DNMT3B DNA (cytosine-5-)-methyltransferase in Gallus gallus

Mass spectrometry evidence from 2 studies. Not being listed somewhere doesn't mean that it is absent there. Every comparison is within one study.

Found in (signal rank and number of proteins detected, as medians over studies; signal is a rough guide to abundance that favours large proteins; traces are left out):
• midbrain | #850 of 5800 (1 study)
• chondrogenic micromass culture | #2300 of 5900 (1 study)

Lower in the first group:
• chondrogenic micromass cultures from chicken embryonic limb bud chondroprogenitor cells | day 15 vs day 1 of chondrogenic culture | quantified only in Day 1 (n=3)
• chondrogenic micromass cultures from chicken embryonic limb bud chondroprogenitor cells | day 6 vs day 1 of chondrogenic culture | quantified only in Day 1 (n=3)